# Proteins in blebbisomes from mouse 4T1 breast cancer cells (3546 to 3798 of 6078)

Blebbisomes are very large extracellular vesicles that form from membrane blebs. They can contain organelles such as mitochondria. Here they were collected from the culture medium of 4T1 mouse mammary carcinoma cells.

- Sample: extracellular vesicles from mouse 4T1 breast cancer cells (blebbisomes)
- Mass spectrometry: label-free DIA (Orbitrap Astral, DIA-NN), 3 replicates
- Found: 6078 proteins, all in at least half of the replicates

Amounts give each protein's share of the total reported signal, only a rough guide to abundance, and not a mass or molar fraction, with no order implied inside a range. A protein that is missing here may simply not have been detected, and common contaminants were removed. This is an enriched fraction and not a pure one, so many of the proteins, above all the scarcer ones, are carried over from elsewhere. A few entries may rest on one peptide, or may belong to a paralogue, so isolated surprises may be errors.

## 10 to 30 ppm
{"Gene name": "Abcc5", "Name": "ATP-binding cassette sub-family C member 5", "Usual location": "basolateral cell membrane and Golgi"}
{"Gene name": "Acad11", "Name": "Acyl-CoA dehydrogenase family member 11", "Usual location": "peroxisome and mitochondrion"}
{"Gene name": "Ace", "Name": "Angiotensin-converting enzyme", "Usual location": "cell membrane and cytoplasm"}
{"Gene name": "Acp3", "Name": "Prostatic acid phosphatase", "Usual location": "secreted and cell membrane"}
{"Gene name": "Acyp1", "Name": "Acylphosphatase-1", "Usual location": ""}
{"Gene name": "Adar", "Name": "Double-stranded RNA-specific adenosine deaminase", "Usual location": "cytoplasm and nucleus"}
{"Gene name": "Adcy3", "Name": "Adenylate cyclase type 3", "Usual location": "cell membrane and cell projection"}
{"Gene name": "Adk", "Name": "Adenosine kinase", "Usual location": "nucleus and cytoplasm"}
{"Gene name": "Afg2a", "Name": "ATPase family gene 2 protein homolog A", "Usual location": "cytoplasm and mitochondrion"}
{"Gene name": "Agap3", "Name": "Arf-GAP with GTPase, ANK repeat and PH domain-containing protein 3", "Usual location": "cytoplasm"}
{"Gene name": "Alkbh7", "Name": "Alpha-ketoglutarate-dependent dioxygenase alkB homolog 7, mitochondrial", "Usual location": "mitochondrion"}
{"Gene name": "Ammecr1", "Name": "Nuclear protein AMMECR1", "Usual location": "nucleus"}
{"Gene name": "Anapc2", "Name": "Anaphase-promoting complex subunit 2", "Usual location": ""}
{"Gene name": "Anp32a", "Name": "Acidic leucine-rich nuclear phosphoprotein 32 family member A", "Usual location": "nucleus and cytoplasm"}
{"Gene name": "Arhgap29", "Name": "Rho GTPase-activating protein 29", "Usual location": ""}
{"Gene name": "Arih1", "Name": "E3 ubiquitin-protein ligase ARIH1", "Usual location": "cytoplasm and nucleus"}
{"Gene name": "Arl15", "Name": "ADP-ribosylation factor-like protein 15", "Usual location": ""}
{"Gene name": "Arl5a", "Name": "ADP-ribosylation factor-like protein 5A", "Usual location": ""}
{"Gene name": "Arl6", "Name": "ADP-ribosylation factor-like protein 6", "Usual location": "cell projection and cilium membrane"}
{"Gene name": "Ash2l", "Name": "Set1/Ash2 histone methyltransferase complex subunit ASH2", "Usual location": "nucleus"}
{"Gene name": "Aup1", "Name": "Lipid droplet-regulating VLDL assembly factor AUP1", "Usual location": "endoplasmic reticulum and lipid droplet"}
{"Gene name": "Baz1a", "Name": "Bromodomain adjacent to zinc finger domain protein 1A", "Usual location": "nucleus"}
{"Gene name": "Bmpr2", "Name": "Bone morphogenetic protein receptor type-2", "Usual location": "cell membrane"}
{"Gene name": "Bri3", "Name": "Membrane protein BRI3", "Usual location": "lysosome and cytoplasm"}
{"Gene name": "C1galt1c1", "Name": "C1GALT1-specific chaperone 1", "Usual location": "membrane"}
{"Gene name": "Cadm4", "Name": "Cell adhesion molecule 4", "Usual location": "membrane"}
{"Gene name": "Cc2d1a", "Name": "Coiled-coil and C2 domain-containing protein 1A", "Usual location": "cytoplasm and nucleus"}
{"Gene name": "Cc2d1b", "Name": "Coiled-coil and C2 domain-containing protein 1B", "Usual location": "nucleus"}
{"Gene name": "Ccbe1", "Name": "Collagen and calcium-binding EGF domain-containing protein 1", "Usual location": "secreted"}
{"Gene name": "Ccdc88a", "Name": "Girdin", "Usual location": "cell membrane and cytoplasm"}
{"Gene name": "Cd1d1", "Name": "Antigen-presenting glycoprotein CD1d1", "Usual location": "cell membrane and endosome membrane"}
{"Gene name": "Cdc34", "Name": "Ubiquitin-conjugating enzyme E2 R1", "Usual location": "cytoplasm and nucleus"}
{"Gene name": "Cdc42ep1", "Name": "Cdc42 effector protein 1", "Usual location": "endomembrane system and cytoplasm"}
{"Gene name": "Cdk11b", "Name": "Cyclin-dependent kinase 11B", "Usual location": ""}
{"Gene name": "Chek1", "Name": "Serine/threonine-protein kinase Chk1", "Usual location": "nucleus and chromosome"}
{"Gene name": "Chm", "Name": "Rab proteins geranylgeranyltransferase component A 1", "Usual location": "cytoplasm and cytosol"}
{"Gene name": "Clybl", "Name": "Citramalyl-CoA lyase, mitochondrial", "Usual location": "mitochondrion"}
{"Gene name": "Cnnm3", "Name": "Metal transporter CNNM3", "Usual location": "cell membrane"}
{"Gene name": "Cox16", "Name": "Cytochrome c oxidase assembly protein COX16 homolog, mitochondrial", "Usual location": "mitochondrion"}
{"Gene name": "Cpsf3", "Name": "Cleavage and polyadenylation specificity factor subunit 3", "Usual location": "nucleus"}
{"Gene name": "Cpsf6", "Name": "Cleavage and polyadenylation specificity factor subunit 6", "Usual location": "nucleus and nucleoplasm"}
{"Gene name": "Crlf3", "Name": "Cytokine receptor-like factor 3", "Usual location": "cytoplasm"}
{"Gene name": "Crnkl1", "Name": "Crooked neck-like protein 1", "Usual location": "nucleus"}
{"Gene name": "Cryzl1", "Name": "Quinone oxidoreductase-like protein 1", "Usual location": "early endosome"}
{"Gene name": "Csnk1e", "Name": "Casein kinase I isoform epsilon", "Usual location": "cytoplasm and nucleus"}
{"Gene name": "Csnk1g1", "Name": "Casein kinase I isoform gamma-1", "Usual location": "cytoplasm"}
{"Gene name": "Ctu2", "Name": "Cytoplasmic tRNA 2-thiolation protein 2", "Usual location": "cytoplasm"}
{"Gene name": "Cul4a", "Name": "Cullin-4A", "Usual location": ""}
{"Gene name": "Dab2ip", "Name": "Disabled homolog 2-interacting protein", "Usual location": "cytoplasm and cell membrane"}
{"Gene name": "Dctn6", "Name": "Dynactin subunit 6", "Usual location": "cytoplasm and cytoskeleton"}
{"Gene name": "Ddah2", "Name": "Putative hydrolase DDAH2", "Usual location": "cytoplasm and mitochondrion"}
{"Gene name": "Ddx27", "Name": "Probable ATP-dependent RNA helicase DDX27", "Usual location": "nucleus and nucleolus"}
{"Gene name": "Ddx46", "Name": "Probable ATP-dependent RNA helicase DDX46", "Usual location": "nucleus and cajal body"}
{"Gene name": "Ddx51", "Name": "ATP-dependent RNA helicase DDX51", "Usual location": "nucleus and nucleolus"}
{"Gene name": "Dennd10", "Name": "DENN domain-containing protein 10", "Usual location": "late endosome"}
{"Gene name": "Dhrsx", "Name": "Polyprenol dehydrogenase", "Usual location": "lipid droplet and secreted"}
{"Gene name": "Dhx29", "Name": "ATP-dependent RNA helicase DHX29", "Usual location": "cytoplasm"}
{"Gene name": "Dimt1", "Name": "Dimethyladenosine transferase", "Usual location": "nucleus and nucleoplasm"}
{"Gene name": "Dnph1", "Name": "5-hydroxymethyl-dUMP N-hydrolase", "Usual location": "cytoplasm and nucleus"}
{"Gene name": "Dock8", "Name": "Dedicator of cytokinesis protein 8", "Usual location": "cytoplasm and cell membrane"}
{"Gene name": "Dpagt1", "Name": "UDP-N-acetylglucosamine--dolichyl-phosphate N-acetylglucosaminephosphotransferase", "Usual location": "endoplasmic reticulum"}
{"Gene name": "Dph1", "Name": "2-(3-amino-3-carboxypropyl)histidine synthase subunit 1", "Usual location": "nucleus and cytoplasm"}
{"Gene name": "Efcab14", "Name": "EF-hand calcium-binding domain-containing protein 14", "Usual location": ""}
{"Gene name": "Enah", "Name": "Protein enabled homolog", "Usual location": "cytoplasm and cytoskeleton"}
{"Gene name": "Epm2aip1", "Name": "EPM2A-interacting protein 1", "Usual location": "endoplasmic reticulum"}
{"Gene name": "Erc1", "Name": "ELKS/Rab6-interacting/CAST family member 1", "Usual location": "cytoplasm and cytoskeleton"}
{"Gene name": "Esrp1", "Name": "Epithelial splicing regulatory protein 1", "Usual location": "nucleus"}
{"Gene name": "Exosc4", "Name": "Exosome complex component RRP41", "Usual location": "cytoplasm and nucleus"}
{"Gene name": "Exosc8", "Name": "Exosome complex component RRP43", "Usual location": "cytoplasm and nucleus"}
{"Gene name": "Fam107b", "Name": "Protein FAM107B", "Usual location": ""}
{"Gene name": "Fam241a", "Name": "Uncharacterized protein FAM241A", "Usual location": "membrane"}
{"Gene name": "Fam3a", "Name": "Protein FAM3A", "Usual location": "secreted"}
{"Gene name": "Fam98a", "Name": "Protein FAM98A", "Usual location": ""}
{"Gene name": "Fntb", "Name": "Protein farnesyltransferase subunit beta", "Usual location": ""}
{"Gene name": "Focad", "Name": "Focadhesin", "Usual location": "cell junction and focal adhesion"}
{"Gene name": "G6pc3", "Name": "Glucose-6-phosphatase 3", "Usual location": "endoplasmic reticulum"}
{"Gene name": "Galnt10", "Name": "Polypeptide N-acetylgalactosaminyltransferase 10", "Usual location": "Golgi"}
{"Gene name": "Galnt12", "Name": "Polypeptide N-acetylgalactosaminyltransferase 12", "Usual location": "Golgi"}
{"Gene name": "Glce", "Name": "D-glucuronyl C5-epimerase", "Usual location": "Golgi"}
{"Gene name": "Glmn", "Name": "Glomulin", "Usual location": ""}
{"Gene name": "Glrx2", "Name": "Glutaredoxin-2, mitochondrial", "Usual location": "mitochondrion and nucleus"}
{"Gene name": "Gmppa", "Name": "Mannose-1-phosphate guanylyltransferase regulatory subunit alpha", "Usual location": "cytoplasm"}
{"Gene name": "Gpat3", "Name": "Glycerol-3-phosphate acyltransferase 3", "Usual location": "endoplasmic reticulum"}
{"Gene name": "Grwd1", "Name": "Glutamate-rich WD repeat-containing protein 1", "Usual location": "nucleus and nucleolus"}
{"Gene name": "Gstm2", "Name": "Glutathione S-transferase Mu 2", "Usual location": "cytoplasm"}
{"Gene name": "Guk1", "Name": "Guanylate kinase", "Usual location": "photoreceptor inner segment and cytoplasm"}
{"Gene name": "Herc2", "Name": "E3 ubiquitin-protein ligase HERC2", "Usual location": "cytoplasm and cytoskeleton"}
{"Gene name": "Hhat", "Name": "Protein-cysteine N-palmitoyltransferase HHAT", "Usual location": "endoplasmic reticulum and Golgi"}
{"Gene name": "Hpca", "Name": "Neuron-specific calcium-binding protein hippocalcin", "Usual location": "cytoplasm and cytosol"}
{"Gene name": "Hscb", "Name": "Iron-sulfur cluster co-chaperone protein HscB", "Usual location": "cytoplasm and mitochondrion"}
{"Gene name": "Hycc1", "Name": "Hyccin", "Usual location": "cytoplasm and cytosol"}
{"Gene name": "Iba57", "Name": "Iron-sulfur cluster assembly factor IBA57, mitochondrial", "Usual location": "mitochondrion"}
{"Gene name": "Ifi204", "Name": "Interferon-activable protein 204", "Usual location": "nucleus and nucleolus"}
{"Gene name": "Ifi35", "Name": "Interferon-induced 35 kDa protein homolog", "Usual location": "cytoplasm and nucleus"}
{"Gene name": "Ifit1", "Name": "Antiviral innate immune response effector IFIT1", "Usual location": "cytoplasm"}
{"Gene name": "Igbp1", "Name": "Immunoglobulin-binding protein 1", "Usual location": "cytoplasm"}
{"Gene name": "Inppl1", "Name": "Phosphatidylinositol 3,4,5-trisphosphate 5-phosphatase 2", "Usual location": "cytoplasm and cytosol"}
{"Gene name": "Iqsec1", "Name": "IQ motif and SEC7 domain-containing protein 1", "Usual location": "cytoplasm and nucleus"}
{"Gene name": "Itgb3", "Name": "Integrin beta-3", "Usual location": "cell membrane and cell projection"}
{"Gene name": "Kank3", "Name": "KN motif and ankyrin repeat domain-containing protein 3", "Usual location": ""}
{"Gene name": "Kctd3", "Name": "BTB/POZ domain-containing protein KCTD3", "Usual location": "cell membrane"}
{"Gene name": "Kctd5", "Name": "BTB/POZ domain-containing protein KCTD5", "Usual location": "cytoplasm and cytosol"}
{"Gene name": "Kntc1", "Name": "Kinetochore-associated protein 1", "Usual location": "cytoplasm and nucleus"}
{"Gene name": "Lancl1", "Name": "Glutathione S-transferase LANCL1", "Usual location": "cytoplasm and cell membrane"}
{"Gene name": "Lig3", "Name": "DNA ligase 3", "Usual location": "nucleus"}
{"Gene name": "Lipt1", "Name": "Lipoyl amidotransferase LIPT1, mitochondrial", "Usual location": "mitochondrion"}
{"Gene name": "Lmbrd1", "Name": "Lysosomal cobalamin transport escort protein LMBD1", "Usual location": "endoplasmic reticulum and lysosome"}
{"Gene name": "Lrrfip1", "Name": "Leucine-rich repeat flightless-interacting protein 1", "Usual location": "nucleus and cytoplasm"}
{"Gene name": "Lsm8", "Name": "U6 snRNA-associated Sm-like protein LSm8", "Usual location": "nucleus"}
{"Gene name": "Map2", "Name": "Microtubule-associated protein 2", "Usual location": "cytoplasm and cytoskeleton"}
{"Gene name": "Mapkapk2", "Name": "MAP kinase-activated protein kinase 2", "Usual location": "cytoplasm and nucleus"}
{"Gene name": "Marveld2", "Name": "MARVEL domain-containing protein 2", "Usual location": "cell membrane and cell junction"}
{"Gene name": "Matr3", "Name": "Matrin-3", "Usual location": "nucleus"}
{"Gene name": "Mboat1", "Name": "Membrane-bound glycerophospholipid O-acyltransferase 1", "Usual location": "endoplasmic reticulum"}
{"Gene name": "Mcee", "Name": "Methylmalonyl-CoA epimerase, mitochondrial", "Usual location": "mitochondrion"}
{"Gene name": "Med17", "Name": "Mediator of RNA polymerase II transcription subunit 17", "Usual location": "nucleus"}
{"Gene name": "Mettl13", "Name": "eEF1A lysine and N-terminal methyltransferase", "Usual location": "cytoplasm and nucleus"}
{"Gene name": "Mettl26", "Name": "Methyltransferase-like 26", "Usual location": ""}
{"Gene name": "Mfn1", "Name": "Mitofusin-1", "Usual location": "mitochondrion"}
{"Gene name": "Mlycd", "Name": "Malonyl-CoA decarboxylase, mitochondrial", "Usual location": "cytoplasm and mitochondrion"}
{"Gene name": "Mon1a", "Name": "Vacuolar fusion protein MON1 homolog A", "Usual location": ""}
{"Gene name": "Mri1", "Name": "Methylthioribose-1-phosphate isomerase", "Usual location": "cytoplasm and nucleus"}
{"Gene name": "Mrm1", "Name": "rRNA methyltransferase 1, mitochondrial", "Usual location": "mitochondrion"}
{"Gene name": "Mrps18c", "Name": "Small ribosomal subunit protein bS18m", "Usual location": "mitochondrion"}
{"Gene name": "Mthfsd", "Name": "Methenyltetrahydrofolate synthase domain-containing protein", "Usual location": ""}
{"Gene name": "Mvk", "Name": "Mevalonate kinase", "Usual location": "cytoplasm and peroxisome"}
{"Gene name": "Myef2", "Name": "Myelin expression factor 2", "Usual location": "nucleus"}
{"Gene name": "Naa20", "Name": "N-alpha-acetyltransferase 20", "Usual location": "cytoplasm and nucleus"}
{"Gene name": "Necap2", "Name": "Adaptin ear-binding coat-associated protein 2", "Usual location": "cytoplasmic vesicle and clathrin-coated vesicle membrane"}
{"Gene name": "Nes", "Name": "Nestin", "Usual location": ""}
{"Gene name": "Nid1", "Name": "Nidogen-1", "Usual location": "secreted and extracellular space"}
{"Gene name": "Noc3l", "Name": "Nucleolar complex protein 3 homolog", "Usual location": "nucleus and nucleolus"}
{"Gene name": "Noc4l", "Name": "Nucleolar complex protein 4 homolog", "Usual location": "nucleus and nucleolus"}
{"Gene name": "Nudt16l1", "Name": "Tudor-interacting repair regulator protein", "Usual location": "nucleus"}
{"Gene name": "Nup85", "Name": "Nuclear pore complex protein Nup85", "Usual location": "nucleus and nuclear pore complex"}
{"Gene name": "Nup98", "Name": "Nuclear pore complex protein Nup98-Nup96", "Usual location": "nucleus and nuclear pore complex"}
{"Gene name": "Nxn", "Name": "Nucleoredoxin", "Usual location": "cytoplasm and cytosol"}
{"Gene name": "Oas1a", "Name": "2'-5'-oligoadenylate synthase 1A", "Usual location": "cytoplasm and mitochondrion"}
{"Gene name": "Osbp", "Name": "Oxysterol-binding protein 1", "Usual location": "cytoplasm and cytosol"}
{"Gene name": "Osmr", "Name": "Oncostatin-M-specific receptor subunit beta", "Usual location": "membrane"}
{"Gene name": "Pabpn1", "Name": "Polyadenylate-binding protein 2", "Usual location": "cytoplasm and nucleus"}
{"Gene name": "Padi2", "Name": "Protein-arginine deiminase type-2", "Usual location": "cytoplasm"}
{"Gene name": "Parp9", "Name": "Protein mono-ADP-ribosyltransferase PARP9", "Usual location": "cytoplasm and cytosol"}
{"Gene name": "Pcm1", "Name": "Pericentriolar material 1 protein", "Usual location": "cytoplasm and cytoskeleton"}
{"Gene name": "Pcnx3", "Name": "Pecanex-like protein 3", "Usual location": "membrane"}
{"Gene name": "Pcolce", "Name": "Procollagen C-endopeptidase enhancer 1", "Usual location": "secreted"}
{"Gene name": "Pcyt1b", "Name": "Choline-phosphate cytidylyltransferase B", "Usual location": "endoplasmic reticulum and cytoplasm"}
{"Gene name": "Pcyt2", "Name": "Ethanolamine-phosphate cytidylyltransferase", "Usual location": ""}
{"Gene name": "Pdlim2", "Name": "PDZ and LIM domain protein 2", "Usual location": "cytoplasm and cytoskeleton"}
{"Gene name": "Pepd", "Name": "Xaa-Pro dipeptidase", "Usual location": ""}
{"Gene name": "Pfdn5", "Name": "Prefoldin subunit 5", "Usual location": "nucleus"}
{"Gene name": "Pgp", "Name": "Glycerol-3-phosphate phosphatase", "Usual location": ""}
{"Gene name": "Phlda1", "Name": "Pleckstrin homology-like domain family A member 1", "Usual location": "cytoplasm and cytoplasmic vesicle"}
{"Gene name": "Pip4k2a", "Name": "Phosphatidylinositol 5-phosphate 4-kinase type-2 alpha", "Usual location": "cell membrane and nucleus"}
{"Gene name": "Pkd2", "Name": "Polycystin-2", "Usual location": "cell projection and cilium membrane"}
{"Gene name": "Plcg1", "Name": "1-phosphatidylinositol 4,5-bisphosphate phosphodiesterase gamma-1", "Usual location": "cell projection and lamellipodium"}
{"Gene name": "Pld2", "Name": "Phospholipase D2", "Usual location": "cell membrane"}
{"Gene name": "Plekha2", "Name": "Pleckstrin homology domain-containing family A member 2", "Usual location": "cytoplasm and cell membrane"}
{"Gene name": "Pola1", "Name": "DNA polymerase alpha catalytic subunit", "Usual location": "nucleus and cytoplasm"}
{"Gene name": "Polr2g", "Name": "DNA-directed RNA polymerase II subunit RPB7", "Usual location": "nucleus"}
{"Gene name": "Ppm1a", "Name": "Protein phosphatase 1A", "Usual location": "nucleus and cytoplasm"}
{"Gene name": "Ppp2r1b", "Name": "Serine/threonine-protein phosphatase 2A 65 kDa regulatory subunit A beta isoform", "Usual location": ""}
{"Gene name": "Ppp2r5a", "Name": "Serine/threonine-protein phosphatase 2A 56 kDa regulatory subunit alpha isoform", "Usual location": "cytoplasm and nucleus"}
{"Gene name": "Prag1", "Name": "Inactive tyrosine-protein kinase PRAG1", "Usual location": "cytoplasm and nucleus"}
{"Gene name": "Prkd3", "Name": "Serine/threonine-protein kinase D3", "Usual location": "cytoplasm and membrane"}
{"Gene name": "Prpf40a", "Name": "Pre-mRNA-processing factor 40 homolog A", "Usual location": "nucleus"}
{"Gene name": "Prrc1", "Name": "Protein PRRC1", "Usual location": "Golgi and cytoplasm"}
{"Gene name": "Prune1", "Name": "Exopolyphosphatase PRUNE1", "Usual location": "cytoplasm and nucleus"}
{"Gene name": "Psmd10", "Name": "26S proteasome non-ATPase regulatory subunit 10", "Usual location": "cytoplasm and nucleus"}
{"Gene name": "Psme3", "Name": "Proteasome activator complex subunit 3", "Usual location": "nucleus and cytoplasm"}
{"Gene name": "Psmg3", "Name": "Proteasome assembly chaperone 3", "Usual location": ""}
{"Gene name": "Pspc1", "Name": "Paraspeckle component 1", "Usual location": "nucleus and nucleolus"}
{"Gene name": "Ptbp3", "Name": "Polypyrimidine tract-binding protein 3", "Usual location": ""}
{"Gene name": "Ptpn1", "Name": "Tyrosine-protein phosphatase non-receptor type 1", "Usual location": "endoplasmic reticulum"}
{"Gene name": "Ptrh1", "Name": "Probable peptidyl-tRNA hydrolase", "Usual location": ""}
{"Gene name": "Rab11fip1", "Name": "Rab11 family-interacting protein 1", "Usual location": "recycling endosome and cytoplasmic vesicle"}
{"Gene name": "Rab33b", "Name": "Ras-related protein Rab-33B", "Usual location": "Golgi and preautophagosomal structure membrane"}
{"Gene name": "Ranbp2", "Name": "E3 SUMO-protein ligase RanBP2", "Usual location": "nucleus and nuclear pore complex"}
{"Gene name": "Ranbp3", "Name": "Ran-binding protein 3", "Usual location": "cytoplasm and nucleus"}
{"Gene name": "Rbbp7", "Name": "Histone-binding protein RBBP7", "Usual location": "nucleus"}
{"Gene name": "Rbm12", "Name": "RNA-binding protein 12", "Usual location": "nucleus"}
{"Gene name": "Rbm8a", "Name": "RNA-binding protein 8A", "Usual location": "nucleus and cytoplasm"}
{"Gene name": "Rcl1", "Name": "RNA 3'-terminal phosphate cyclase-like protein", "Usual location": "nucleus and nucleolus"}
{"Gene name": "Rfc2", "Name": "Replication factor C subunit 2", "Usual location": "nucleus"}
{"Gene name": "Rft1", "Name": "Man(5)GlcNAc(2)-PP-dolichol translocation protein RFT1", "Usual location": "endoplasmic reticulum"}
{"Gene name": "Rgs12", "Name": "Regulator of G-protein signaling 12", "Usual location": "nucleus and cytoplasm"}
{"Gene name": "Rin3", "Name": "Ras and Rab interactor 3", "Usual location": "cytoplasm and cytoplasmic vesicle"}
{"Gene name": "Rpl39", "Name": "Large ribosomal subunit protein eL39", "Usual location": "cytoplasm"}
{"Gene name": "Rps6ka1", "Name": "Ribosomal protein S6 kinase alpha-1", "Usual location": "nucleus and cytoplasm"}
{"Gene name": "Rrn3", "Name": "RNA polymerase I-specific transcription initiation factor RRN3", "Usual location": "nucleus and nucleolus"}
{"Gene name": "Rwdd4", "Name": "RWD domain-containing protein 4", "Usual location": ""}
{"Gene name": "Scrn1", "Name": "Secernin-1", "Usual location": "cytoplasm"}
{"Gene name": "Sec16a", "Name": "Protein transport protein Sec16A", "Usual location": "endoplasmic reticulum and Golgi"}
{"Gene name": "Serhl", "Name": "Serine hydrolase-like protein", "Usual location": "cytoplasm and perinuclear region"}
{"Gene name": "Serinc3", "Name": "Serine incorporator 3", "Usual location": "cell membrane and Golgi"}
{"Gene name": "Sfxn5", "Name": "Sideroflexin-5", "Usual location": "mitochondrion"}
{"Gene name": "Sgpp1", "Name": "Sphingosine-1-phosphate phosphatase 1", "Usual location": "endoplasmic reticulum and cell membrane"}
{"Gene name": "Sh3bp1", "Name": "SH3 domain-binding protein 1", "Usual location": "cell projection and cell junction"}
{"Gene name": "Shoc2", "Name": "Leucine-rich repeat protein SHOC-2", "Usual location": "cytoplasm and nucleus"}
{"Gene name": "Slc25a28", "Name": "Mitoferrin-2", "Usual location": "mitochondrion"}
{"Gene name": "Slc31a1", "Name": "High affinity copper uptake protein 1", "Usual location": "cell membrane and early endosome membrane"}
{"Gene name": "Slc49a4", "Name": "Solute carrier family 49 member 4", "Usual location": "lysosome"}
{"Gene name": "Smim12", "Name": "Small integral membrane protein 12", "Usual location": "membrane"}
{"Gene name": "Smim7", "Name": "Small integral membrane protein 7", "Usual location": "membrane"}
{"Gene name": "Sorbs2", "Name": "Sorbin and SH3 domain-containing protein 2", "Usual location": "cytoplasm and perinuclear region"}
{"Gene name": "Sphk1", "Name": "Sphingosine kinase 1", "Usual location": "cytoplasm and endosome membrane"}
{"Gene name": "Sppl2a", "Name": "Signal peptide peptidase-like 2A", "Usual location": "late endosome membrane and lysosome"}
{"Gene name": "Sppl2b", "Name": "Signal peptide peptidase-like 2B", "Usual location": "cell membrane and Golgi"}
{"Gene name": "Srrt", "Name": "Serrate RNA effector molecule homolog", "Usual location": "nucleus and nucleoplasm"}
{"Gene name": "Srsf9", "Name": "Serine/arginine-rich splicing factor 9", "Usual location": "nucleus"}
{"Gene name": "Stat3", "Name": "Signal transducer and activator of transcription 3", "Usual location": "cytoplasm and nucleus"}
{"Gene name": "Stim1", "Name": "Stromal interaction molecule 1", "Usual location": "cell membrane and endoplasmic reticulum"}
{"Gene name": "Stk16", "Name": "Serine/threonine-protein kinase 16", "Usual location": "cytoplasm and perinuclear region"}
{"Gene name": "Stx18", "Name": "Syntaxin-18", "Usual location": "endoplasmic reticulum and Golgi"}
{"Gene name": "Syne2", "Name": "Nesprin-2", "Usual location": "nucleus and sarcoplasmic reticulum membrane"}
{"Gene name": "Tarbp1", "Name": "tRNA (guanosine(18)-2'-O)-methyltransferase TARBP1", "Usual location": ""}
{"Gene name": "Tcerg1", "Name": "Transcription elongation regulator 1", "Usual location": "nucleus"}
{"Gene name": "Tex30", "Name": "Testis-expressed protein 30", "Usual location": ""}
{"Gene name": "Them4", "Name": "Acyl-coenzyme A thioesterase THEM4", "Usual location": "cell membrane and cell projection"}
{"Gene name": "Thoc1", "Name": "THO complex subunit 1", "Usual location": "nucleus and nucleoplasm"}
{"Gene name": "Tkfc", "Name": "Triokinase/FMN cyclase", "Usual location": ""}
{"Gene name": "Tm2d2", "Name": "TM2 domain-containing protein 2", "Usual location": "membrane"}
{"Gene name": "Tmem19", "Name": "Transmembrane protein 19", "Usual location": "membrane"}
{"Gene name": "Tmem208", "Name": "Transmembrane protein 208", "Usual location": "endoplasmic reticulum"}
{"Gene name": "Tmem245", "Name": "Transmembrane protein 245", "Usual location": "membrane"}
{"Gene name": "Tnfrsf10b", "Name": "Tumor necrosis factor receptor superfamily member 10B", "Usual location": "membrane"}
{"Gene name": "Traf1", "Name": "TNF receptor-associated factor 1", "Usual location": "cytoplasm"}
{"Gene name": "Trip12", "Name": "E3 ubiquitin-protein ligase TRIP12", "Usual location": "nucleus and nucleoplasm"}
{"Gene name": "Trrap", "Name": "Transformation/transcription domain-associated protein", "Usual location": "nucleus"}
{"Gene name": "Tsc22d1", "Name": "TSC22 domain family protein 1", "Usual location": "cytoplasm and nucleus"}
{"Gene name": "Tsku", "Name": "Tsukushi", "Usual location": "secreted"}
{"Gene name": "Ttc39b", "Name": "Tetratricopeptide repeat protein 39B", "Usual location": ""}
{"Gene name": "Tubb3", "Name": "Tubulin beta-3 chain", "Usual location": "cytoplasm and cytoskeleton"}
{"Gene name": "Tvp23b", "Name": "Golgi apparatus membrane protein TVP23 homolog B", "Usual location": "membrane"}
{"Gene name": "Tyms", "Name": "Thymidylate synthase", "Usual location": "nucleus and cytoplasm"}
{"Gene name": "Ube4b", "Name": "Ubiquitin conjugation factor E4 B", "Usual location": "cytoplasm and nucleus"}
{"Gene name": "Ubr2", "Name": "E3 ubiquitin-protein ligase UBR2", "Usual location": "nucleus and chromosome"}
{"Gene name": "Ubr3", "Name": "E3 ubiquitin-protein ligase UBR3", "Usual location": "membrane"}
{"Gene name": "Ubr5", "Name": "E3 ubiquitin-protein ligase UBR5", "Usual location": "nucleus and cytoplasm"}
{"Gene name": "Uchl3", "Name": "Ubiquitin carboxyl-terminal hydrolase isozyme L3", "Usual location": "cytoplasm"}
{"Gene name": "Uckl1", "Name": "Uridine-cytidine kinase-like 1", "Usual location": "cytoplasm and nucleus"}
{"Gene name": "Upf2", "Name": "Regulator of nonsense transcripts 2", "Usual location": "cytoplasm and perinuclear region"}
{"Gene name": "Usp25", "Name": "Ubiquitin carboxyl-terminal hydrolase 25", "Usual location": "cytoplasm and nucleus"}
{"Gene name": "Vps16", "Name": "Vacuolar protein sorting-associated protein 16 homolog", "Usual location": "late endosome membrane and lysosome"}
{"Gene name": "Vps18", "Name": "Vacuolar protein sorting-associated protein 18 homolog", "Usual location": "late endosome membrane and lysosome"}
{"Gene name": "Wdfy1", "Name": "WD repeat and FYVE domain-containing protein 1", "Usual location": "early endosome"}
{"Gene name": "Wdfy3", "Name": "WD repeat and FYVE domain-containing protein 3", "Usual location": "nucleus and cytoplasm"}
{"Gene name": "Wdr12", "Name": "Ribosome biogenesis protein WDR12", "Usual location": "nucleus and nucleolus"}
{"Gene name": "Wipf1", "Name": "WAS/WASL-interacting protein family member 1", "Usual location": "cytoplasmic vesicle and cytoplasm"}
{"Gene name": "Ythdf3", "Name": "YTH domain-containing family protein 3", "Usual location": "cytoplasm and cytosol"}
{"Gene name": "Zc3h15", "Name": "Zinc finger CCCH domain-containing protein 15", "Usual location": "cytoplasm and nucleus"}
{"Gene name": "Zyx", "Name": "Zyxin", "Usual location": "cytoplasm and cytoskeleton"}
{"Gene name": "Zzef1", "Name": "Zinc finger ZZ-type and EF-hand domain-containing protein 1", "Usual location": ""}